# Bovine corpus luteum beyond month 7 versus months 1–2 of pregnancy

Corpora lutea from slaughtered pregnant German Fleckvieh dairy cows were staged by fetal size and placental features. The corpus luteum supplies progesterone throughout bovine pregnancy, while the placenta adds its own progesterone from about mid-gestation. Late-pregnancy glands were compared with early-pregnancy glands by label-free mass spectrometry.

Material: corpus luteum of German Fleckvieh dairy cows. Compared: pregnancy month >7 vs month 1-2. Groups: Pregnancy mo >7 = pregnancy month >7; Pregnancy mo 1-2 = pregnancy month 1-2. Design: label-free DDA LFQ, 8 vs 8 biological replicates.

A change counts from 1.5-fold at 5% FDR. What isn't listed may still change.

Of 1599 proteins tested, 142 were higher and 195 lower in “Pregnancy mo >7” than in “Pregnancy mo 1-2”.

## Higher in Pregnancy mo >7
- ACSM1 (medium-chain acyl-CoA ligase) [13-fold]
- OXCT1 (Succinyl-CoA:3-ketoacid-coenzyme A transferase) [6-fold]
- CPT2 (Carnitine O-palmitoyltransferase 2, mitochondrial) [4.1-fold]
- SLC25A13 (Solute carrier family 25 member 13) [3.9-fold]
- ALDH7A1 (aldehyde dehydrogenase (NAD(+))) [3.6-fold]
- HIBCH (3-hydroxyisobutyryl-CoA hydrolase, mitochondrial) [3.6-fold]
- PCCB (Propionyl-CoA carboxylase beta chain, mitochondrial) [3.5-fold]
- CA2 (Carbonic anhydrase 2) [3.3-fold]
- PCCA (Propionyl-CoA carboxylase alpha chain, mitochondrial) [3.3-fold]
- NT5E (5'-nucleotidase) [3.1-fold]
- AK3 (GTP:AMP phosphotransferase AK3, mitochondrial) [3.1-fold]
- HIBADH (3-hydroxyisobutyrate dehydrogenase, mitochondrial) [3-fold]
- ACAD10 (Acyl-CoA dehydrogenase family, member 10) [2.9-fold]
- ALDH2 (Aldehyde dehydrogenase, mitochondrial) [2.8-fold]
- EPHX1 (Epoxide hydrolase) [2.8-fold]
- RPL6 (Large ribosomal subunit protein eL6) [2.8-fold]
- NADK2 (NAD kinase 2, mitochondrial) [2.7-fold]
- PCYOX1 (Prenylcysteine oxidase 1) [2.7-fold]
- HADH (3-hydroxyacyl-CoA dehydrogenase) [2.6-fold]
- RRAS (RAS related) [2.6-fold]
- CD59 (CD59 glycoprotein) [2.6-fold]
- ACAA2 (3-ketoacyl-CoA thiolase, mitochondrial) [2.6-fold]
- MDH2 (Malate dehydrogenase, mitochondrial) [2.5-fold]
- PDCD6IP (Programmed cell death 6 interacting protein) [2.5-fold]
- IARS1 (isoleucine--tRNA ligase) [2.5-fold]
- DHRS7 (Dehydrogenase/reductase (SDR family) member 7) [2.5-fold]
- ENDOD1 (ENDOD1 protein) [2.4-fold]
- VARS1 (Valine--tRNA ligase) [2.4-fold]
- MTARC2 (Mitochondrial amidoxime reducing component 2) [2.4-fold]
- LTA4H (Leukotriene A-4 hydrolase) [2.4-fold]
- DLAT (Dihydrolipoyllysine-residue acetyltransferase component of pyruvate dehydrogenase complex) [2.4-fold]
- F9 (Coagulation factor IX) [2.3-fold]
- ALDH3A2 (Aldehyde dehydrogenase) [2.3-fold]
- AOC3 (Amine oxidase [copper-containing] 3) [2.3-fold]
- ADH6 (Alcohol dehydrogenase 6 (class V)) [2.3-fold]
- GCDH (Glutaryl-CoA dehydrogenase, mitochondrial) [2.3-fold]
- APMAP (Adipocyte plasma membrane-associated protein) [2.3-fold]
- ALDH5A1 (Succinate-semialdehyde dehydrogenase) [2.2-fold]
- LRG1 (Leucine rich alpha-2-glycoprotein 1) [2.2-fold]
- LETM1 (Mitochondrial proton/calcium exchanger protein) [2.2-fold]
- HADHA (enoyl-CoA hydratase) [2.2-fold]
- LACTB (Serine beta-lactamase-like protein LACTB, mitochondrial) [2.2-fold]
- DLST (Dihydrolipoyllysine-residue succinyltransferase component of 2-oxoglutarate dehydrogenase complex, mitochondrial) [2.2-fold]
- ALDH9A1 (4-trimethylaminobutyraldehyde dehydrogenase) [2.1-fold]
- TXNRD2 (Thioredoxin reductase 2, mitochondrial) [2.1-fold]
- ENPP1 (Ectonucleotide pyrophosphatase/phosphodiesterase 1) [2.1-fold]
- CD81 (CD81 antigen) [2.1-fold]
- PFAS (phosphoribosylformylglycinamidine synthase) [2.1-fold]
- CISD1 (CDGSH iron-sulfur domain-containing protein 1) [2.1-fold]
- CP (Ceruloplasmin) [2.1-fold]
- PTGFRN (Prostaglandin F2 receptor inhibitor) [2.1-fold]
- CYB5R1 (NADH-cytochrome b5 reductase 1) [2-fold]
- RPS24 (Small ribosomal subunit protein eS24) [2-fold]
- ETFDH (Electron transfer flavoprotein-ubiquinone oxidoreductase, mitochondrial) [2-fold]
- DDAH1 (N(G),N(G)-dimethylarginine dimethylaminohydrolase 1) [2-fold]
- HADHB (Trifunctional enzyme subunit beta, mitochondrial) [2-fold]
- FAM162A (Protein FAM162A) [2-fold]
- PTGR3 (Prostaglandin reductase-3) [2-fold]
- AKR7A2 (Aldo-keto reductase family 7 member A2) [2-fold]
- OAT (Ornithine aminotransferase, mitochondrial) [1.9-fold]
- ATP6V1H (V-type proton ATPase subunit H) [1.9-fold]
- RPS16 (Small ribosomal subunit protein uS9) [1.9-fold]
- GCLC (Glutamate--cysteine ligase) [1.9-fold]
- RPL14 (Large ribosomal subunit protein eL14) [1.9-fold]
- ACADSB (Short/branched chain specific acyl-CoA dehydrogenase, mitochondrial) [1.9-fold]
- SYPL1 (Synaptophysin like 1) [1.9-fold]
- SCARB2 (Scavenger receptor class B member 2) [1.9-fold]
- RAB1B (Ras-related protein Rab-1B) [1.9-fold]
- PDHB (Pyruvate dehydrogenase E1 component subunit beta, mitochondrial) [1.9-fold]
- ACADVL (Very long-chain specific acyl-CoA dehydrogenase, mitochondrial) [1.8-fold]
- IVD (Isovaleryl-CoA dehydrogenase, mitochondrial) [1.8-fold]
- BSG (Basigin) [1.8-fold]
- PRXL2B (Prostamide/prostaglandin F synthase) [1.8-fold]
- SNAP23 (Synaptosomal-associated protein) [1.8-fold]
- RAB10 (Ras-related protein Rab-10) [1.8-fold]
- MPST (Sulfurtransferase) [1.8-fold]
- ACAT1 (Acetyl-CoA acetyltransferase, mitochondrial) [1.8-fold]
- PGD (6-phosphogluconate dehydrogenase, decarboxylating) [1.8-fold]
- PGM2 (Phosphoglucomutase 2) [1.8-fold]
- USO1 (General vesicular transport factor p115) [1.8-fold]
- CD9 (CD9 antigen) [1.8-fold]
- CLIC4 (Chloride intracellular channel protein 4) [1.8-fold]
- PTGES2 (Prostaglandin E synthase 2) [1.8-fold]
- NPEPPS (Aminopeptidase) [1.8-fold]
- PDXK (Pyridoxal kinase) [1.8-fold]
- OGDH (2-oxoglutarate dehydrogenase complex component E1) [1.8-fold]
- SCPEP1 (Carboxypeptidase) [1.8-fold]
- RPS9 (Small ribosomal subunit protein uS4) [1.8-fold]
- SPR (Sepiapterin reductase) [1.8-fold]
- PDHA1 (Pyruvate dehydrogenase E1 component subunit alpha, somatic form, mitochondrial) [1.7-fold]
- ATP6V1B2 (V-type proton ATPase subunit B, brain isoform) [1.7-fold]
- LDHB (L-lactate dehydrogenase B chain) [1.7-fold]
- ECH1 (Enoyl-CoA hydratase 1) [1.7-fold]
- CLTC (Clathrin heavy chain 1) [1.7-fold]
- ITGB1 (Integrin beta-1) [1.7-fold]
- TRAP1 (Heat shock protein 75 kDa, mitochondrial) [1.7-fold]
- APRT (Adenine phosphoribosyltransferase) [1.7-fold]
- NDRG2 (Protein NDRG2) [1.7-fold]
- DDAH2 (Putative hydrolase DDAH2) [1.7-fold]
- SCCPDH (Saccharopine dehydrogenase-like oxidoreductase) [1.7-fold]
- SPRYD4 (SPRY domain containing 4) [1.7-fold]
- PRKACA (cAMP-dependent protein kinase catalytic subunit alpha) [1.7-fold]
- HDHD2 (Haloacid dehalogenase-like hydrolase domain-containing protein 2) [1.7-fold]
- SERPINC1 (Antithrombin-III) [1.7-fold]
- BANF1 (Barrier-to-autointegration factor) [1.7-fold]
- NAXE (NAD(P)H-hydrate epimerase) [1.7-fold]
- PNP (Purine nucleoside phosphorylase) [1.7-fold]
- CYB5R3 (NADH-cytochrome b5 reductase 3) [1.7-fold]
- EPHX2 (Epoxide hydrolase 2) [1.6-fold]
- SCO1 (Protein SCO1 homolog, mitochondrial) [1.6-fold]
- GMPPB (Mannose-1-phosphate guanylyltransferase catalytic subunit beta) [1.6-fold]
- RAB1A (Ras-related protein Rab-1A) [1.6-fold]
- AHCY (Adenosylhomocysteinase) [1.6-fold]
- ARMC10 (Armadillo repeat containing 10) [1.6-fold]
- PGM1 (Phosphoglucomutase-1) [1.6-fold]
- SCARB1 (Scavenger receptor class B member 1) [1.6-fold]
- RAP1B (Ras-related protein Rap-1b) [1.6-fold]
- PMPCA (Mitochondrial-processing peptidase subunit alpha) [1.6-fold]
- ADPRS (ADP-ribosylhydrolase ARH3) [1.6-fold]
- EIF3E (Eukaryotic translation initiation factor 3 subunit E) [1.6-fold]
- RPL7 (Large ribosomal subunit protein uL30) [1.6-fold]
- GNAI2 (Guanine nucleotide-binding protein G(i) subunit alpha-2) [1.6-fold]
- ATP6V1A (V-type proton ATPase catalytic subunit A) [1.6-fold]
- PTPA (Serine/threonine-protein phosphatase 2A activator) [1.6-fold]
- GOT1 (Aspartate aminotransferase, cytoplasmic) [1.6-fold]
- RPS13 (Small ribosomal subunit protein uS15) [1.6-fold]
- ECE1 (Endothelin-converting enzyme 1) [1.6-fold]
- CDC42 (Cell division control protein 42 homolog) [1.6-fold]
- BLVRA (Biliverdin reductase A) [1.5-fold]
- ETFB (Electron transfer flavoprotein subunit beta) [1.5-fold]
- COPS6 (COP9 signalosome complex subunit 6) [1.5-fold]
- PPP1R7 (Protein phosphatase 1 regulatory subunit 7) [1.5-fold]
- ETFA (Electron transfer flavoprotein subunit alpha, mitochondrial) [1.5-fold]
- BCAP31 (B-cell receptor-associated protein) [1.5-fold]
- PSMD14 (Proteasome (Prosome, macropain) 26S subunit, non-ATPase, 14) [1.5-fold]
- LMAN1 (Lectin, mannose binding 1) [1.5-fold]
- GNB1 (Guanine nucleotide-binding protein G(I)/G(S)/G(T) subunit beta-1) [1.5-fold]
- WARS1 (Tryptophan--tRNA ligase, cytoplasmic) [1.5-fold]
- SERPIND1 (Serpin family D member 1) [1.5-fold]
- TM9SF3 (Transmembrane 9 superfamily member) [1.5-fold]
- C9 (Complement component C9) [1.5-fold]
- PPT1 (Palmitoyl-protein thioesterase 1) [1.5-fold]

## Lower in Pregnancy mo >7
- LMNA (Lamin A/C) [13-fold]
- MANF (Mesencephalic astrocyte-derived neurotrophic factor) [5.1-fold]
- NDUFS6 (NADH dehydrogenase [ubiquinone] iron-sulfur protein 6, mitochondrial) [4.1-fold]
- COX6B1 (Cytochrome c oxidase subunit 6B1) [3.8-fold]
- NDUFS1 (NADH-ubiquinone oxidoreductase 75 kDa subunit, mitochondrial) [3.7-fold]
- NDUFV2 (NADH dehydrogenase [ubiquinone] flavoprotein 2, mitochondrial) [3.5-fold]
- HNRNPR (HNRNPR protein) [3.5-fold]
- TPM1 (Tropomyosin alpha-1 chain) [3.5-fold]
- NDUFV1 (NADH dehydrogenase [ubiquinone] flavoprotein 1, mitochondrial) [3.5-fold]
- NIBAN2 (Niban apoptosis regulator 2) [3.3-fold]
- COL6A3 (Collagen type VI alpha 3 chain) [3.2-fold]
- LAMC1 (Laminin subunit gamma 1) [3.2-fold]
- COX5B (Cytochrome c oxidase subunit 5B, mitochondrial) [3.2-fold]
- HSPG2 (Heparan sulfate proteoglycan 2) [3.2-fold]
- PA2G4 (Proliferation-associated 2G4) [3.1-fold]
- TPM2 (Tropomyosin beta chain) [3-fold]
- SERPINH1 (Serpin H1) [3-fold]
- FN1 (Fibronectin) [3-fold]
- NDUFS4 (NADH dehydrogenase [ubiquinone] iron-sulfur protein 4, mitochondrial) [3-fold]
- TPM4 (Tropomyosin alpha-4 chain) [2.9-fold]
- APEX1 (DNA repair nuclease/redox regulator APEX1) [2.9-fold]
- NDUFA2 (NADH dehydrogenase [ubiquinone] 1 alpha subcomplex subunit 2) [2.9-fold]
- MYL6 (Myosin light chain 6) [2.9-fold]
- AP3B1 (AP-3 complex subunit beta-1) [2.9-fold]
- LOC515570 (Prealbumin-like fold domain-containing protein) [2.8-fold]
- NDUFB9 (NADH dehydrogenase [ubiquinone] 1 beta subcomplex subunit 9) [2.8-fold]
- EHD4 (EH domain containing 4) [2.8-fold]
- H2BC12/H2BC15 (Histone H2B type 1-K) [2.8-fold]
- EIF5A (Eukaryotic translation initiation factor 5A-1) [2.8-fold]
- SRSF1 (Serine/arginine-rich splicing factor 1) [2.7-fold]
- MYL1/MYL3 (Myosin light chain 1/3, skeletal muscle isoform) [2.7-fold]
- TIMP2 (Metalloproteinase inhibitor 2) [2.7-fold]
- EIF1 (Eukaryotic translation initiation factor 1) [2.6-fold]
- KIF5B (Kinesin-like protein) [2.6-fold]
- RBM3 (RNA binding motif protein 3) [2.6-fold]
- MYH9 (Myosin-9) [2.6-fold]
- FKBP3 (Peptidyl-prolyl cis-trans isomerase FKBP3) [2.6-fold]
- NPM1 (Nucleophosmin) [2.6-fold]
- SEPTIN9 (Septin 9) [2.5-fold]
- SFPQ (Splicing factor proline and glutamine rich) [2.5-fold]
- RPS28 (Small ribosomal subunit protein eS28) [2.5-fold]
- NDUFV3 (NADH:ubiquinone oxidoreductase subunit V3) [2.5-fold]
- ILK (Scaffold protein ILK) [2.5-fold]
- SERBP1 (SERPINE1 mRNA binding protein 1) [2.4-fold]
- EIF3C (Eukaryotic translation initiation factor 3 subunit C) [2.4-fold]
- SEPTIN11 (Septin-11) [2.4-fold]
- VASP (Vasodilator-stimulated phosphoprotein) [2.4-fold]
- NONO (Non-POU domain containing octamer binding) [2.4-fold]
- HNRPC (Heterogeneous nuclear ribonucleoprotein C (C1/C2)) [2.4-fold]
- SF3A3 (Splicing factor 3a subunit 3) [2.4-fold]
- RPLP2 (Large ribosomal subunit protein P2) [2.3-fold]
- CRIP1 (Cysteine-rich protein 1) [2.3-fold]
- LAMB1 (Laminin subunit beta 1) [2.3-fold]
- HNRNPL (Heteroous nuclear ribonucleoprotein L) [2.3-fold]
- NSF (Vesicle-fusing ATPase) [2.2-fold]
- PSPC1 (Paraspeckle component 1) [2.2-fold]
- S100A11 (Protein S100) [2.2-fold]
- CRAT (Carnitine O-acetyltransferase) [2.2-fold]
- LRPAP1 (LDL receptor related protein associated protein 1) [2.2-fold]
- COX5A (Cytochrome c oxidase subunit 5A, mitochondrial) [2.2-fold]
- ILF3 (Interleukin enhancer binding factor 3) [2.1-fold]
- A0A3Q1LFQ2 (Tropomyosin 3) [2.1-fold]
- FKBP9 (Peptidyl-prolyl cis-trans isomerase FKBP9) [2.1-fold]
- EWSR1 (EWS RNA binding protein 1) [2.1-fold]
- NDUFA8 (NADH dehydrogenase [ubiquinone] 1 alpha subcomplex subunit 8) [2.1-fold]
- RPS21 (Small ribosomal subunit protein eS21) [2.1-fold]
- ATP5PF (ATP synthase peripheral stalk subunit F6, mitochondrial) [2.1-fold]
- HMGB1 (High mobility group protein B1) [2.1-fold]
- KTN1 (Kinectin 1) [2.1-fold]
- ANP32A (Acidic leucine-rich nuclear phosphoprotein 32 family member A) [2.1-fold]
- EIF3B (Eukaryotic translation initiation factor 3 subunit B) [2.1-fold]
- RMDN2 (Regulator of microtubule dynamics protein 2) [2.1-fold]
- MRPL12 (Large ribosomal subunit protein bL12m) [2.1-fold]
- SLC25A1 (Tricarboxylate transport protein, mitochondrial) [2.1-fold]
- COX6A1 (Cytochrome c oxidase subunit 6A1, mitochondrial) [2.1-fold]
- COX6C (Cytochrome c oxidase subunit 6C) [2.1-fold]
- TMSB10 (Thymosin beta-10) [2.1-fold]
- RUVBL2 (RuvB-like 2) [2.1-fold]
- TPM3 (Tropomyosin alpha-3 chain) [2-fold]
- NDUFS2 (NADH dehydrogenase [ubiquinone] iron-sulfur protein 2, mitochondrial) [2-fold]
- APCS (Serum amyloid P-component) [2-fold]
- TWF2 (TWF2 protein) [2-fold]
- PPP1R12A (Protein phosphatase 1 regulatory subunit) [2-fold]
- SRSF2 (Serine/arginine-rich splicing factor 2) [2-fold]
- ANP32B (Acidic leucine-rich nuclear phosphoprotein 32 family member B) [2-fold]
- NDUFA4 (Cytochrome c oxidase subunit NDUFA4) [2-fold]
- TUFM (Elongation factor Tu, mitochondrial) [2-fold]
- PDAP1 (PDGFA associated protein 1) [2-fold]
- PPIB (Peptidyl-prolyl cis-trans isomerase B) [2-fold]
- RPS12 (Small ribosomal subunit protein eS12) [2-fold]
- SAMM50 (Sorting and assembly machinery component 50 homolog) [1.9-fold]
- CFI (Complement factor I) [1.9-fold]
- CFL1 (Cofilin-1) [1.9-fold]
- MT-CO2 (Cytochrome c oxidase subunit 2) [1.9-fold]
- EIF1AX (Eukaryotic translation initiation factor 4C) [1.9-fold]
- SET (SET nuclear oncogene) [1.9-fold]
- COX4I1 (Cytochrome c oxidase subunit 4 isoform 1, mitochondrial) [1.9-fold]
- PRUNE2 (Prune homolog 2 with BCH domain) [1.9-fold]
- PTGES3 (Prostaglandin E synthase 3) [1.9-fold]
- CFH (Complement factor H) [1.9-fold]
- CSRP2 (Cysteine and glycine-rich protein 2) [1.9-fold]
- SELENOM (Selenoprotein M) [1.9-fold]
- RPL30 (Large ribosomal subunit protein eL30) [1.9-fold]
- NDUFB10 (NADH dehydrogenase [ubiquinone] 1 beta subcomplex subunit 10) [1.9-fold]
- CRIP2 (Cysteine-rich protein 2) [1.8-fold]
- CALU (Calumenin) [1.8-fold]
- FARSB (Phenylalanine--tRNA ligase beta subunit) [1.8-fold]
- CIRBP (Cold-inducible RNA-binding protein) [1.8-fold]
- TMOD3 (Tropomodulin 3) [1.8-fold]
- SEPTIN2 (Septin-2) [1.8-fold]
- YBX1 (Y-box-binding protein 1) [1.8-fold]
- RBMX (RNA-binding motif protein, X chromosome) [1.8-fold]
- FKBP2 (Peptidyl-prolyl cis-trans isomerase FKBP2) [1.8-fold]
- COPE (Coatomer subunit epsilon) [1.8-fold]
- TMPO (Thymopoietin) [1.8-fold]
- SYNCRIP (Synaptotagmin binding cytoplasmic RNA interacting protein) [1.8-fold]
- EIF2S2 (Eukaryotic translation initiation factor 2 subunit 2) [1.8-fold]
- G3BP1 (Ras GTPase-activating protein-binding protein 1) [1.8-fold]
- CSDE1 (Cold shock domain containing E1) [1.8-fold]
- NDUFS3 (NADH dehydrogenase [ubiquinone] iron-sulfur protein 3, mitochondrial) [1.8-fold]
- MYL12B/MYL9 (Myosin regulatory light chain 12B) [1.7-fold]
- SAFB (SAFB protein) [1.7-fold]
- SRSF3 (Serine/arginine-rich splicing factor 3) [1.7-fold]
- SH3GL1 (Endophilin-A2) [1.7-fold]
- EIF2S3 (Eukaryotic translation initiation factor 2 subunit 3) [1.7-fold]
- HEXB (Beta-hexosaminidase) [1.7-fold]
- NDUFA10 (NADH dehydrogenase [ubiquinone] 1 alpha subcomplex subunit 10, mitochondrial) [1.7-fold]
- NENF (Neudesin) [1.7-fold]
- NACA (Nascent polypeptide-associated complex subunit alpha) [1.7-fold]
- IDH3B (Isocitrate dehydrogenase [NAD] subunit beta, mitochondrial) [1.7-fold]
- RANBP1 (Ran-specific GTPase-activating protein) [1.7-fold]
- LIMA1 (LIM domain and actin binding 1) [1.7-fold]
- PDLIM5 (PDZ and LIM domain 5) [1.7-fold]
- EIF2S1 (Eukaryotic translation initiation factor 2 subunit 1) [1.7-fold]
- UQCRFS1 (Cytochrome b-c1 complex subunit Rieske, mitochondrial) [1.7-fold]
- LOC538435 (RRM domain-containing protein) [1.7-fold]
- MAPRE3 (Microtubule associated protein RP/EB family member 3) [1.7-fold]
- UQCRB (Cytochrome b-c1 complex subunit 7) [1.7-fold]
- CNPY2 (Canopy 2 homolog (Zebrafish)) [1.7-fold]
- NDUFS8 (NADH dehydrogenase [ubiquinone] iron-sulfur protein 8, mitochondrial) [1.7-fold]
- SEPTIN7 (Septin-7) [1.6-fold]
- CAVIN1 (Caveolae associated protein 1) [1.6-fold]
- PABPC4 (Polyadenylate-binding protein) [1.6-fold]
- H2AJ/H2AC20 (Histone H2A.J) [1.6-fold]
- SUCLG1 (Succinate--CoA ligase [ADP/GDP-forming] subunit alpha, mitochondrial) [1.6-fold]
- NCL (Nucleolin) [1.6-fold]
- HEXA (Beta-hexosaminidase subunit alpha) [1.6-fold]
- NDUFB3 (NADH dehydrogenase [ubiquinone] 1 beta subcomplex subunit 3) [1.6-fold]
- CRKL (CRK like proto-onco, adaptor protein) [1.6-fold]
- RRBP1 (Ribosome binding protein 1) [1.6-fold]
- PPIA (Peptidyl-prolyl cis-trans isomerase A) [1.6-fold]
- HNRNPF (Heterogeneous nuclear ribonucleoprotein F) [1.6-fold]
- CAPG (Macrophage-capping protein) [1.6-fold]
- HNRNPH1 (Heteroous nuclear ribonucleoprotein H1) [1.6-fold]
- DBI (Acyl-CoA-binding protein) [1.6-fold]
- CIP29 (Cytokine induced protein 29 kDa) [1.6-fold]
- HNRNPUL1 (Heteroous nuclear ribonucleoprotein U like 1) [1.6-fold]
- HNRNPA1 (Heterogeneous nuclear ribonucleoprotein A1) [1.6-fold]
- GPX4 (Phospholipid hydroperoxide glutathione peroxidase) [1.6-fold]
- HRG (Histidine-rich glycoprotein) [1.6-fold]
- HNRNPA2B1 (Heterogeneous nuclear ribonucleoproteins A2/B1) [1.6-fold]
- BIN1 (Bridging integrator 1) [1.6-fold]
- NDUFC2 (NADH dehydrogenase [ubiquinone] 1 subunit C2) [1.6-fold]
- NDUFA13 (NADH dehydrogenase [ubiquinone] 1 alpha subcomplex subunit 13) [1.6-fold]
- OSTF1 (Osteoclast-stimulating factor 1) [1.6-fold]
- CSRP1 (Cysteine and glycine-rich protein 1) [1.6-fold]
- CNBP (CCHC-type zinc finger nucleic acid binding protein) [1.6-fold]
- SNRPB/SNRPN (Small nuclear ribonucleoprotein-associated protein B') [1.6-fold]
- GSN (Gelsolin) [1.6-fold]
- SNRPD3 (Small nuclear ribonucleoprotein Sm D3) [1.6-fold]
- CRELD2 (Protein disulfide isomerase CRELD2) [1.6-fold]
- UBE2L3 (Ubiquitin-conjugating enzyme E2 L3) [1.5-fold]
- PTBP1 (Polypyrimidine tract-binding protein 1) [1.5-fold]
- PABPC1 (Polyadenylate-binding protein 1) [1.5-fold]
- SSB (Lupus La protein homolog) [1.5-fold]
- RPL12 (Large ribosomal subunit protein uL11) [1.5-fold]
- RPS7 (Small ribosomal subunit protein eS7) [1.5-fold]
- MAPRE1 (Microtubule-associated protein RP/EB family member 1) [1.5-fold]
- RTRAF (RNA transcription, translation and transport factor protein) [1.5-fold]
- PDIA3 (Protein disulfide-isomerase A3) [1.5-fold]
- TBCB (Tubulin-folding cofactor B) [1.5-fold]
- SNRPD2 (Small nuclear ribonucleoprotein Sm D2) [1.5-fold]
- RDX (Radixin) [1.5-fold]
- CALR (Calreticulin) [1.5-fold]
- AIP (peptidylprolyl isomerase) [1.5-fold]
- EEF1B (Elongation factor 1-beta) [1.5-fold]
- CCAR2 (Cell cycle and apoptosis regulator 2) [1.5-fold]
- TPT1 (Translationally-controlled tumor protein) [1.5-fold]
- SNX3 (Sorting nexin-3) [1.5-fold]
- UQCRC2 (Cytochrome b-c1 complex subunit 2, mitochondrial) [1.5-fold]

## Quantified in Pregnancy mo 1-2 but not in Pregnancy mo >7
- LMNB2 (Lamin B2) [8/8 replicates]
- HMGB2 (High mobility group protein B2) [8/8 replicates]
- LARP1 (La ribonucleoprotein 1, translational regulator) [7/8 replicates]
- PDIA5 (Protein disulfide-isomerase A5) [7/8 replicates]
- NUMA1 (Nuclear mitotic apparatus protein 1) [7/8 replicates]

Enzymes of fatty acid oxidation, ketone body use and propionate and branched-chain amino acid breakdown (ACSM1, OXCT1, CPT2, PCCA, PCCB, HIBADH, HIBCH) are higher late in pregnancy, while several complex I and cytochrome oxidase subunits are lower. Extracellular matrix proteins (FN1, COL6A3, LAMC1, HSPG2), tropomyosins and nuclear proteins are also lower, with lamin A/C showing an unusually large drop.